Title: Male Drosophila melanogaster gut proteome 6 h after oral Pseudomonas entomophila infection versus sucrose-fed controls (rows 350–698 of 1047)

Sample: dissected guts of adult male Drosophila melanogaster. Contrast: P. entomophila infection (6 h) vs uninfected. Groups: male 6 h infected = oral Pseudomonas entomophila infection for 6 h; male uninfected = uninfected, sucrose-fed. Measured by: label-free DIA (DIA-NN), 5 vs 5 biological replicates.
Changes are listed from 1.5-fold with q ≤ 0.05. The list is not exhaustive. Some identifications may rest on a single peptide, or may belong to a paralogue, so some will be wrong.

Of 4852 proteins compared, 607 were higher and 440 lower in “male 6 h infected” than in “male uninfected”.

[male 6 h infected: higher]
- Alpha-Esterase-5, isoform B (alpha-Est5); 2.2×, 5/5 agree
- Peptide deformylase (Dmel\CG31373); 2.2×, 5/5 agree
- Spectrin alpha chain (alpha-Spec); 2.1×, 5/5 agree
- Ubiquitin-fold modifier 1 (Ufm1); 2.1×, 5/5 agree
- Mannose-1-phosphate guanylyltransferase regulatory subunit alpha (Gmppa); 2.1×, 5/5 agree
- Cytochrome c oxidase subunit 2 (mt:CoII); 2.1×, 5/5 agree
- Protein arginine methyltransferase NDUFAF7 homolog, mitochondrial (CG17726); 2.1×, 5/5 agree
- Mf5 protein (Mf); 2.1×, 5/5 agree
- Actin-42A (Act42A/Act79B/Act5C/…); 2.1×, 5/5 agree
- COP9 signalosome complex subunit 4 (CSN4); 2.1×, 5/5 agree
- RE54693p (Acsx5); 2.1×, 5/5 agree
- Probable galactose-1-phosphate uridylyltransferase (Galt); 2.1×, 5/5 agree
- Nuclear pore complex protein Nup50 (Nup50); 2.1×, 5/5 agree
- Xylulose kinase (Dmel\CG3534); 2.1×, 5/5 agree
- V-type proton ATPase catalytic subunit A isoform 1 (Vha68-1/Vha68-2); 2.1×, 5/5 agree
- Beta hydroxy acid dehydrogenase 1, isoform A (Had1); 2.1×, 5/5 agree
- GH06923p (Reps); 2.1×, 5/5 agree
- Glyoxylate reductase/hydroxypyruvate reductase (Dmel\CG9331); 2.1×, 5/5 agree
- ATP synthase subunit beta (atpD) from Pseudomonas entomophila; 2.1×, 5/5 agree
- FI08810p (Dmel\CG11920); 2.1×, 5/5 agree
- AT03047p (Decay); 2.1×, 5/5 agree
- Golgi microtubule-associated protein, isoform D (Gmap); 2.1×, 5/5 agree
- Uricase (Uro); 2.1×, 5/5 agree
- Isocitric dehydrogenase subunit beta (Idh3b); 2.1×, 5/5 agree
- Sepiapterin reductase (Sptr); 2.1×, 5/5 agree
- Pre-mRNA-processing factor 19 (Prp19); 2.1×, 5/5 agree
- Lysine ketoglutarate reductase/saccharopine dehydrogenase, isoform A (LKRSDH); 2.1×, 5/5 agree
- Uncharacterized protein, isoform C (CG13812); 2.1×, 3/3 agree
- NADH dehydrogenase [ubiquinone] 1 alpha subcomplex subunit 10, mitochondrial (ND-42); 2.1×, 5/5 agree
- Eukaryotic translation initiation factor 3 subunit I (eIF3i); 2.1×, 5/5 agree
- Fructose-bisphosphate aldolase (Ald1); 2.1×, 5/5 agree
- Transport and Golgi organization protein 1 (Tango1); 2×, 5/5 agree
- LP23833p (Dmel\CG10514); 2×, 5/5 agree
- Probable hydroxyacid-oxoacid transhydrogenase, mitochondrial (T3dh); 2×, 5/5 agree
- Splicing factor U2AF 50 kDa subunit (U2af50); 2×, 5/5 agree
- ATP-dependent RNA helicase Ddx1 (Ddx1); 2×, 5/5 agree
- SAM50-like protein CG7639 (CG7639); 2×, 5/5 agree
- C12.2, isoform B (c12.2); 2×, 5/5 agree
- Cricklet (clt); 2×, 5/5 agree
- Coiled-coil-helix-coiled-coil-helix domain containing 3 (Chchd3); 2×, 5/5 agree
- Guanine deaminase (DhpD); 2×, 5/5 agree
- N-acyl-aliphatic-L-amino acid amidohydrolase (Dmel\CG17109); 2×, 5/5 agree
- Vacuolar protein-sorting-associated protein 36 (Vps36); 2×, 5/5 agree
- Evolutionarily conserved signaling intermediate in Toll pathway, mitochondrial (ECSIT); 2×, 5/5 agree
- Probable 2-oxoadipate dehydrogenase complex component E1 homolog (Oadh); 2×, 5/5 agree
- Polyadenylate-binding protein (pAbp); 2×, 5/5 agree
- Serine/threonine-protein kinase PRP4 homolog (Prp4k); 2×, 5/5 agree
- 2-hydroxyacyl-CoA lyase (Hacl); 2×, 5/5 agree
- Ketoreductase domain-containing protein (Dmel\CG31548); 2×, 5/5 agree
- Pyruvate dehydrogenase E1 component subunit beta, mitochondrial (Pdhb); 2×, 5/5 agree
- Enolase-phosphatase E1 (Enoph); 2×, 5/5 agree
- LP04613p (Dmel\CG10877); 2×, 5/5 agree
- Ubiquitin fusion degradation protein 1 homolog (Ufd1); 2×, 5/5 agree
- Heat shock 70 kDa protein cognate 5 (Hsc70-5); 2×, 5/5 agree
- Bub3 interacting GLEBS and zinc finger domain protein, isoform F (BuGZ); 2×, 5/5 agree
- acetyl-CoA C-acyltransferase (Mtpbeta); 2×, 5/5 agree
- Acyl-coenzyme A oxidase 1 (Acox1); 1.9×, 5/5 agree
- Alicorn, isoform A (alc); 1.9×, 5/5 agree
- Aspartyl/glutamyl-tRNA(Asn/Gln) amidotransferase subunit B (gatB) from Pseudomonas entomophila; 1.9×, 5/5 agree
- Aldo-keto reductase 1B (Ar1); 1.9×, 5/5 agree
- GH05406p (mRpS30); 1.9×, 5/5 agree
- Glutathione S transferase O1 (GstO1); 1.9×, 5/5 agree
- Protein brunelleschi (brun); 1.9×, 5/5 agree
- Protein Gawky (gw); 1.9×, 5/5 agree
- Ran GTPase-activating protein (RanGAP); 1.9×, 5/5 agree
- Acetyl-CoA hydrolase (anon-WO0153538.36); 1.9×, 5/5 agree
- Exosome complex component RRP40 (Rrp40); 1.9×, 5/5 agree
- Delta-aminolevulinic acid dehydratase (Pbgs); 1.9×, 5/5 agree
- Uncharacterized protein (Dmel\CG3909); 1.9×, 5/5 agree
- Glycine--tRNA ligase (GlyRS); 1.9×, 5/5 agree
- Nucleoporin Ndc1 (Ndc1); 1.9×, 5/5 agree
- ARF GTPase-activating protein Git (Git); 1.9×, 5/5 agree
- Oxoglutarate dehydrogenase (succinyl-transferring) (CG18170); 1.9×, 5/5 agree
- Golgi matrix protein 130 kD (GM130); 1.9×, 5/5 agree
- Serine/threonine-protein phosphatase PP2A 65 kDa regulatory subunit (Pp2A-29B); 1.9×, 5/5 agree
- Phenylalanine--tRNA ligase beta subunit (beta-PheRS); 1.9×, 5/5 agree
- LD24696p (Ar4); 1.9×, 5/5 agree
- Tyrosine--tRNA ligase (TyrRS); 1.9×, 5/5 agree
- Protein hu-li tai shao (hts); 1.9×, 5/5 agree
- GEO02620p1 (Dmel\CG42497); 1.9×, 5/5 agree
- Alanine--glyoxylate aminotransferase 2, mitochondrial (Dmel\CG11241); 1.9×, 5/5 agree
- IP13216p (tank); 1.9×, 5/5 agree
- La-related protein Larp4B (Larp4B); 1.9×, 5/5 agree
- Malate dehydrogenase (Mdh1); 1.9×, 5/5 agree
- Multifunctional fusion protein (P5CDh1); 1.9×, 5/5 agree
- RE01652p (Dmel\CG12171); 1.9×, 5/5 agree
- Non-lysosomal glucosylceramidase (CG33090); 1.9×, 5/5 agree
- 3-hydroxyacyl-CoA dehydrogenase type-2 (scu); 1.9×, 5/5 agree
- LD06441p (mRpS35); 1.9×, 5/5 agree
- Enhancer of mRNA-decapping protein 3 (Edc3); 1.9×, 5/5 agree
- Pyruvate dehydrogenase E1 component subunit alpha (Pdha); 1.9×, 5/5 agree
- Brahma associated protein 55kD (Bap55); 1.9×, 5/5 agree
- LD42035p (Dmel\CG5126); 1.9×, 5/5 agree
- Probable methylthioribulose-1-phosphate dehydratase (CG11134); 1.9×, 5/5 agree
- RE18811p (Dmel\CG12177); 1.9×, 5/5 agree
- Presequence protease, mitochondrial (CG3107); 1.9×, 5/5 agree
- 2-oxoisovalerate dehydrogenase subunit alpha (Dmel\CG8199); 1.9×, 5/5 agree
- Complex I-49kD (ND-49); 1.9×, 5/5 agree
- LD15586p (l(2)k09913); 1.9×, 5/5 agree
- Uroporphyrinogen decarboxylase (Urod); 1.9×, 5/5 agree
- Enoyl-CoA hydratase (Mtpalpha); 1.9×, 5/5 agree
- IST1 homolog (Ist1); 1.9×, 5/5 agree
- Protein transport protein SEC23 (Sec23); 1.9×, 5/5 agree
- Protein retinal degeneration B (rdgB); 1.8×, 5/5 agree
- GH11066p (Dmel\CG10560); 1.8×, 5/5 agree
- Carnitine palmitoyltransferase 2 (CPT2); 1.8×, 5/5 agree
- FMN hydroxy acid dehydrogenase domain-containing protein (Hao); 1.8×, 5/5 agree
- CRAL-TRIO domain-containing protein (Dmel\CG33966); 1.8×, 5/5 agree
- Icarus, isoform A (ics); 1.8×, 5/5 agree
- ATP synthase subunit s, mitochondrial (ATPW); 1.8×, 5/5 agree
- Beta-alanine synthase (pyd3); 1.8×, 5/5 agree
- FI02004p (Dmel\CG5290); 1.8×, 5/5 agree
- Gamma-soluble NSF attachment protein (gammaSnap1); 1.8×, 5/5 agree
- Acetyl-CoA acetyltransferase 1, isoform A (Acat1); 1.8×, 5/5 agree
- LD23667p (Syx7); 1.8×, 5/5 agree
- Protein hook (hook); 1.8×, 5/5 agree
- Vacuolar protein sorting-associated protein 54 (scat); 1.8×, 5/5 agree
- Pyridoxal-dependent decarboxylase domain-containing protein 1 (Dmel\CG1486); 1.8×, 5/5 agree
- Filamin-A (cher); 1.8×, 5/5 agree
- CHK domain-containing protein (Dmel\CG13658); 1.8×, 5/5 agree
- Serine--tRNA ligase (SerRS-m); 1.8×, 5/5 agree
- Syntaxin-4 (Syx4); 1.8×, 5/5 agree
- Probable isocitrate dehydrogenase [NAD] subunit alpha, mitochondrial (Idh3a); 1.8×, 5/5 agree
- AT02348p (UQCR-C2); 1.8×, 5/5 agree
- GEO10196p1 (Dmel\CG17776); 1.8×, 5/5 agree
- UTP--glucose-1-phosphate uridylyltransferase (UGP); 1.8×, 5/5 agree
- 26S proteasome non-ATPase regulatory subunit 13 (Rpn9); 1.8×, 5/5 agree
- Fatty acid transport protein 3, isoform A (Fatp3); 1.8×, 5/5 agree
- Myosin-7a binding protein, isoform M (M7BP); 1.8×, 5/5 agree
- SD09427p (U4-U6-60K); 1.8×, 5/5 agree
- Ubiquitin carboxyl-terminal hydrolase 30 homolog (Usp30); 1.8×, 5/5 agree
- Enoyl-CoA delta isomerase 1, mitochondrial (Dmel\CG4598); 1.8×, 5/5 agree
- Cytoplasmic aconitate hydratase (Irp-1B); 1.8×, 5/5 agree
- Connector of kinase to AP-1, isoform E (Cka); 1.8×, 5/5 agree
- Ubiquitin thioesterase Otu1 (Yod1); 1.8×, 5/5 agree
- Hsc70Cb, isoform G (Hsc70Cb); 1.8×, 5/5 agree
- Happyhour, isoform A (hppy); 1.8×, 5/5 agree
- Glyoxylate reductase/hydroxypyruvate reductase (Dmel\CG1236); 1.8×, 5/5 agree
- FI01423p (GstE3); 1.8×, 5/5 agree
- Uncharacterized protein, isoform B (Dmel\CG10550); 1.8×, 5/5 agree
- FI07923p (Karybeta3); 1.8×, 5/5 agree
- Protein Rae1 (Rae1); 1.8×, 5/5 agree
- Hydroxysteroid dehydrogenase-like protein 2 (Hsdl2); 1.8×, 5/5 agree
- AT13091p (rngo); 1.8×, 5/5 agree
- LD21067p (PAPLA1); 1.8×, 5/5 agree
- Purine nucleoside phosphorylase (CG16760); 1.8×, 5/5 agree
- V-type proton ATPase subunit C (Vha44); 1.8×, 5/5 agree
- Probable Rho GTPase-activating protein CG5521 (CG5521); 1.8×, 5/5 agree
- Golgin-245 (Golgin245); 1.8×, 5/5 agree
- [Pyruvate dehydrogenase (acetyl-transferring)] kinase, mitochondrial (Pdk); 1.8×, 5/5 agree
- ATP-dependent RNA helicase bel (bel); 1.8×, 5/5 agree
- Putative neutral sphingomyelinase (nSMase); 1.8×, 5/5 agree
- Endoplasmic reticulum chaperone BiP (Hsc70-3); 1.8×, 5/5 agree
- Glycogen phosphorylase (Glyp); 1.8×, 5/5 agree
- LD12611p (CG5340); 1.8×, 5/5 agree
- Centromere/kinetochore protein zw10 (Zw10); 1.8×, 5/5 agree
- Leucine-rich repeat, isoform F (LRR); 1.8×, 5/5 agree
- GH03305p (Phgdh); 1.8×, 5/5 agree
- Alanine transaminase (ALT); 1.8×, 5/5 agree
- LD38689p (TTLL12); 1.8×, 5/5 agree
- Protein ref(2)P (ref(2)P); 1.7×, 5/5 agree
- IP10846p (Dmel\CG18765); 1.7×, 5/5 agree

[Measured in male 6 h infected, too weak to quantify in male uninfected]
- Protease HtpX (htpX); 5/5 replicates
- UDP-3-O-acyl-N-acetylglucosamine deacetylase (lpxC); 5/5 replicates
- Phosphoenolpyruvate carboxylase (ppc); 5/5 replicates
- Cell division topological specificity factor (minE); 4/5 replicates
- UDP-N-acetylglucosamine--N-acetylmuramyl-(pentapeptide) pyrophosphoryl-undecaprenol N-acetylglucosamine transferase (murG); 5/5 replicates
- RNA-binding protein Hfq (hfq); 4/5 replicates
- Argininosuccinate lyase (argH); 5/5 replicates
- Isocitrate dehydrogenase kinase/phosphatase (aceK); 5/5 replicates
- Peptide methionine sulfoxide reductase MsrA (msrA); 5/5 replicates
- Alanine--tRNA ligase (alaS); 5/5 replicates
- Glutamate 5-kinase (proB); 5/5 replicates
- Phosphoenolpyruvate carboxykinase [GTP] (Pepck1) from Drosophila melanogaster; 5/5 replicates
- Oligoribonuclease (orn); 5/5 replicates
- Phosphoserine aminotransferase (serC); 5/5 replicates
- Oxygen-dependent choline dehydrogenase (betA); 5/5 replicates
- Formate-dependent phosphoribosylglycinamide formyltransferase (purT); 5/5 replicates
- Uncharacterized protein, isoform O (CG6108) from Drosophila melanogaster; 5/5 replicates
- Phosphomethylpyrimidine synthase (thiC); 4/5 replicates
- Acetylglutamate kinase (argB); 5/5 replicates
- Pyridoxine 5'-phosphate synthase (pdxJ); 5/5 replicates
- ATP-dependent Clp protease proteolytic subunit (clpP); 4/5 replicates
- Transcription antitermination protein NusB (nusB); 5/5 replicates
- DNA ligase (ligA); 5/5 replicates
- Thiazole synthase (thiG); 5/5 replicates
- Phosphoribosylformylglycinamidine cyclo-ligase (purM); 5/5 replicates

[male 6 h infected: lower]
- GH08173p (AC); 2.5×, 5/5 agree
- RE56633p (Dmel\CG6283); 2.5×, 5/5 agree
- Alpha-glucosidase (Mal-A7); 2.5×, 5/5 agree
- MIP07141p (Sfp26Ac); 2.5×, 2/2 agree
- KappaTry (kappaTry); 2.4×, 5/5 agree
- Neural lazarillo, isoform B (NLaz); 2.4×, 5/5 agree
- Steroidogenic acute regulatory protein-like (Start1); 2.4×, 4/4 agree
- IP04476p (Dmel\CG31007); 2.4×, 2/2 agree
- Alpha-glucosidase (Mal-A8); 2.4×, 5/5 agree
- Zinc carboxypeptidase A 1 (Dmel\CG14820); 2.4×, 5/5 agree
- Aminopeptidase (CG5839); 2.4×, 5/5 agree
- GEO07442p1 (PDCD-5); 2.4×, 4/4 agree
- GEO12560p1 (BcDNA:RE57454); 2.4×, 5/5 agree
- CG12780 protein (GNBP-like); 2.4×, 5/5 agree
- Probable ATP-dependent RNA helicase kurz (kz); 2.4×, 4/4 agree
- Alpha-amylase-related protein (Amyrel/Amy-p/Amy-d); 2.4×, 5/5 agree
- EG:34F3.5 protein (EG:34F3.5); 2.4×, 5/5 agree
- Phenoloxidase-activating factor 2 (Sph242); 2.4×, 5/5 agree
- Serine protease 3 (Jon99Ci); 2.4×, 5/5 agree
- GH07049p (Dmel\CG6409); 2.4×, 4/4 agree
- Alpha-mannosidase (LManIII); 2.4×, 5/5 agree
- Alpha-mannosidase (LManII); 2.4×, 5/5 agree
- IP21853p (Dmel\CG4462); 2.4×, 5/5 agree
- Uncharacterized protein (CG32194); 2.4×, 2/2 agree
- Venom dipeptidyl peptidase 4 (Dmel\CG11034); 2.4×, 5/5 agree
- LP07257p (Dmel\CG7992); 2.3×, 5/5 agree
- Retinoid-inducible serine carboxypeptidase (Dmel\CG32483); 2.3×, 5/5 agree
- BcDNA.GH08312 (Sap-r); 2.3×, 5/5 agree
- Terribly reduced optic lobes, isoform AT (trol); 2.3×, 5/5 agree
- Glucose dehydrogenase [FAD, quinone] (Gld); 2.3×, 5/5 agree
- Angiotensin-converting enzyme (Ance); 2.3×, 5/5 agree
- glutamyl aminopeptidase (CG8775); 2.2×, 5/5 agree
- LP09696p (Tango9); 2.2×, 4/4 agree
- Alpha-glucosidase (Mal-A6); 2.2×, 5/5 agree
- GEO08227p1 (Npc2h); 2.2×, 5/5 agree
- 5'-nucleotidase (veil); 2.2×, 5/5 agree
- Maltase A1 (Mal-A1); 2.2×, 5/5 agree
- Protein peste (pes); 2.2×, 4/4 agree
- Major facilitator superfamily (MFS) profile domain-containing protein (Dmel\CG32054); 2.2×, 5/5 agree
- Aminopeptidase (Dmel\CG8774); 2.2×, 5/5 agree
- LP12049p (Dmel\CG5506); 2.2×, 5/5 agree
- Sex-regulated protein janus-B (Dmel\CG18662); 2.2×, 3/3 agree
- Peptidase S1 domain-containing protein (Dmel\CG31267); 2.2×, 5/5 agree
- Polypeptide N-acetylgalactosaminyltransferase 2 (Pgant2); 2.1×, 3/3 agree
- Trypsin iota (iotaTry); 2.1×, 5/5 agree
- RE54080p (ZnT35C); 2.1×, 4/4 agree
- Alpha-mannosidase (LManVI); 2.1×, 5/5 agree
- Beta-Mannosidase, isoform A (beta-Man); 2.1×, 5/5 agree
- Cytochrome c1, heme protein, mitochondrial (Cyt-c1L); 2.1×, 5/5 agree
- RE30121p (Dmel\CG6569); 2.1×, 4/4 agree
- Beta-galactosidase (Gal); 2.1×, 5/5 agree
- RE13502p (carboxypeptidase b1); 2.1×, 5/5 agree
- FI20216p1 (i207); 2.1×, 5/5 agree
- FI02050p (ninaD); 2.1×, 5/5 agree
- Alpha-mannosidase (LManV); 2.1×, 5/5 agree
- VWFC domain-containing protein (Dmel\CG13252); 2×, 3/3 agree
- apyrase (CG1961); 2×, 5/5 agree
- GH04942p (nahoda); 2×, 4/4 agree
- Aminopeptidase (Dmel\CG31198); 2×, 5/5 agree
- Neprilysin-1 (Nep1); 2×, 5/5 agree
- DNA/RNA non-specific endonuclease domain-containing protein (Dmel\CG14120); 2×, 5/5 agree
- Sodium-dependent nutrient amino acid transporter 1 (NAAT1); 2×, 5/5 agree
- Nervana 3, isoform E (nrv3); 2×, 5/5 agree
- AT20732p (Dmel\CG33340); 2×, 5/5 agree
- Calcineurin subunit B type 2 (CanB2); 2×, 3/3 agree
- Uncharacterized protein, isoform E (Dmel\CG7231); 2×, 5/5 agree
- Peptidase S1 domain-containing protein (Dmel\CG4053); 2×, 5/5 agree
- Uncharacterized protein, isoform A (Dmel\CG33926); 2×, 5/5 agree
- LD38634p (anon-WO0118547.426); 2×, 2/2 agree
- GILT-like protein 2 (GILT2); 2×, 5/5 agree
- Jonah 65Aii (Jon65Ai); 2×, 5/5 agree
- NRF domain-containing protein (Dmel\CG14219); 2×, 3/3 agree
- Pseudouridylate synthase RPUSD2 (RluA-2); 2×, 5/5 agree
- RE36938p (Dmel\CG3734); 2×, 5/5 agree
- GH23453p (CG8054); 2×, 4/4 agree
- Adiponectin receptor protein (AdipoR); 2×, 4/4 agree
- LD21442p (scaf6); 2×, 2/2 agree
- UPAR/Ly6 domain-containing protein cold (cold); 2×, 5/5 agree
- Palmitoyltransferase (Dmel\CG1407); 2×, 5/5 agree
- Desaturase 1, isoform A (Desat1); 2×, 5/5 agree
- Cytoplasmic tRNA 2-thiolation protein 1 (Ctu1); 2×, 5/5 agree
- Dol-P-Man:Man(7)GlcNAc(2)-PP-Dol alpha-1,6-mannosyltransferase (Alg12); 2×, 2/2 agree
- RE16337p (Dmel\CG9921); 1.9×, 4/4 agree
- Trehalase (Treh); 1.9×, 5/5 agree
- EG:132E8.3 protein (Dmel\CG3719); 1.9×, 5/5 agree
- Cytochrome c oxidase subunit 5A, mitochondrial (COX5A); 1.9×, 5/5 agree
- Alpha-mannosidase (LManI); 1.9×, 5/5 agree
- Protein-tyrosine-phosphatase (Ptp52F); 1.9×, 5/5 agree
- Uncharacterized protein, isoform H (Dmel\CG31689); 1.9×, 5/5 agree
- Uncharacterized protein, isoform A (Dmel\CG9555); 1.9×, 5/5 agree
- Frataxin homolog, mitochondrial (fh); 1.9×, 3/3 agree
- Uncharacterized protein (Dmel\CG42487); 1.9×, 3/3 agree
- EG:8D8.3 protein (EG:8D8.3); 1.9×, 5/5 agree
- Histidine triad nucleotide binding protein 1, isoform A (HINT1); 1.9×, 5/5 agree
- IP04046p (Dmel\CG13323); 1.9×, 5/5 agree
- Plexus, isoform A (px); 1.9×, 5/5 agree
- Protein draper (drpr); 1.9×, 5/5 agree
- Carbonic anhydrase (CAH7); 1.9×, 4/4 agree
- Putative inorganic phosphate cotransporter (Picot); 1.9×, 5/5 agree
- LD33778p (Odj); 1.9×, 5/5 agree
- GEO07854p1 (TpnC25D); 1.9×, 5/5 agree
- Viking, isoform A (vkg); 1.9×, 5/5 agree
- Venom dipeptidyl peptidase 4 (ome); 1.9×, 5/5 agree
- Barrier-to-autointegration factor (baf); 1.8×, 5/5 agree
- Transmembrane protein 242 (Dmel\CG11699); 1.8×, 5/5 agree
- Uncharacterized protein, isoform G (Dmel\CG12963); 1.8×, 4/4 agree
- LP18071p (CG15347-RB); 1.8×, 5/5 agree
- Tektin (Tektin-A); 1.8×, 2/2 agree
- Homocysteine-induced endoplasmic reticulum protein, isoform A (Herp); 1.8×, 5/5 agree
- V-type proton ATPase subunit (VhaM9.7-b); 1.8×, 5/5 agree
- GH09876p (BEST:GH09876); 1.8×, 5/5 agree
- Myosin-2 essential light chain (Mlc-c); 1.8×, 5/5 agree
- Cyclin-dependent kinase 9 (Cdk9); 1.8×, 5/5 agree
- U6 snRNA-associated Sm-like protein LSm1 (LSm1); 1.8×, 5/5 agree
- FI01450p (Dmel\CG5162); 1.8×, 5/5 agree
- Ubiquitin-like protein 5 (ubl); 1.8×, 5/5 agree
- CG33306 protein (DS00941.11); 1.8×, 5/5 agree
- Superoxide dismutase [Cu-Zn] (Sod1); 1.8×, 5/5 agree
- Protein SDA1 homolog (Mys45A); 1.8×, 5/5 agree
- Homer, isoform E (homer); 1.8×, 4/4 agree
- GEO01111p1 (SkpA); 1.8×, 5/5 agree
- ATP synthase-coupling factor 6, mitochondrial (ATPsynCF6); 1.8×, 5/5 agree
- Uncharacterized protein, isoform A (Dmel\CG17475); 1.8×, 4/4 agree
- LP22840p (CG5822); 1.8×, 5/5 agree
- Hemolectin, isoform A (Hml); 1.8×, 5/5 agree
- Lambik (lbk); 1.8×, 3/3 agree
- Thioredoxin domain-containing protein 17 (cl); 1.8×, 5/5 agree
- RNA helicase (Prp16); 1.8×, 5/5 agree
- Multiple inositol polyphosphate phosphatase 1 (Mipp1); 1.8×, 5/5 agree
- NPC intracellular cholesterol transporter 2 homolog a (Npc2a); 1.8×, 5/5 agree
- Heparan-alpha-glucosaminide N-acetyltransferase, isoform A (Hgsnat); 1.8×, 4/4 agree
- Acyl-CoA binding protein 3, isoform A (Acbp3); 1.8×, 5/5 agree
- NAD(P)H-hydrate epimerase (Naxe); 1.8×, 5/5 agree
- Uncharacterized protein, isoform C (BcDNA:RE30346); 1.8×, 4/4 agree
- Spaetzle-processing enzyme (SPE); 1.8×, 5/5 agree
- GEO08105p1 (Dmel\CG30197); 1.8×, 5/5 agree
- Tetraspanin (Tsp42Eb); 1.7×, 5/5 agree
- Acyl-CoA binding protein 1, isoform A (Acbp1); 1.7×, 5/5 agree
- 10 kDa heat shock protein, mitochondrial (Dmel\CG11267); 1.7×, 5/5 agree
- DDB1- and CUL4-associated factor 13 (Dmel\CG7275); 1.7×, 5/5 agree
- GH24192p (Dmel\CG13671); 1.7×, 4/4 agree
- Folate gamma-glutamyl hydrolase (l(3)72Dp); 1.7×, 5/5 agree
- GH25158p (Dmel\CG5399); 1.7×, 5/5 agree
- Derlin-1 (Der-1); 1.7×, 5/5 agree
- RE39629p (Dmel\CG7519); 1.7×, 5/5 agree
- Aminopeptidase (Dmel\CG8773); 1.7×, 5/5 agree
- Retinoid-inducible serine carboxypeptidase (hiro); 1.7×, 4/4 agree
- Choline transporter-like 1 (Ctl1); 1.7×, 4/4 agree
- Gamma-glutamyl transpeptidase, isoform A (Ggt-1); 1.7×, 5/5 agree
- Jak pathway signal transduction adaptor molecule (Stam); 1.7×, 5/5 agree
- Protein kish (ksh); 1.7×, 5/5 agree
- Synaptobrevin (Syb); 1.7×, 5/5 agree
- Oligopeptide transporter 1 (CG32780); 1.7×, 5/5 agree
- GH10201p (Dmel\CG3106); 1.7×, 5/5 agree
- GH14779p (Dmel\CG7054); 1.7×, 5/5 agree
- Small nuclear ribonucleoprotein Sm D3 (SmD3); 1.7×, 5/5 agree
- Odorant-binding protein 83cd (Obp83cd); 1.7×, 5/5 agree
- UPAR/Ly6 domain-containing protein CG9338 (CG9338); 1.7×, 5/5 agree
- AT21555p (Lfg); 1.7×, 5/5 agree
- RE31520p (Dmel\CG9667); 1.7×, 5/5 agree
- RE18415p (Dmel\CG5516); 1.7×, 5/5 agree
- Peptidase_M28 domain-containing protein (CG30049-PA); 1.7×, 5/5 agree